Spi2-10 Alpha-1-antitrypsin, Equus caballus

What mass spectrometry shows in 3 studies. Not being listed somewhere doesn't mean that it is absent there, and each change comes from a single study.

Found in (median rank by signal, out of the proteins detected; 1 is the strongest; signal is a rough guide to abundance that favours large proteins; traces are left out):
- uterine fluid [rank 52 of 360 (1 study)]
- blood plasma [rank 33 of 91 (1 study)]
- synovial fluid [rank 190 of 420 (2 studies, 77 to 300)]